PA14_06990, Putative exported protein in Pseudomonas aeruginosa [A0A0H2ZKG2]

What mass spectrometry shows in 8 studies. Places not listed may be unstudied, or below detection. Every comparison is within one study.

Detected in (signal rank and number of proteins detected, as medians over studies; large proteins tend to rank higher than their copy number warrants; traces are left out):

- pellicle biofilm  no. 250 of 1800 (1 study)
- cultured cells  no. 500 of 2600 (7 studies, 130 to 1400)

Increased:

- 6 h vs 1 h of growth, in Pseudomonas aeruginosa PA14 liquid cultures: 1.5x (n=4)

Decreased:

- nutrient-replete growth vs 48 h nitrogen starvation, in Pseudomonas aeruginosa UCBPP-PA14 cells in MOPS minimal medium: 2.7x (n=4)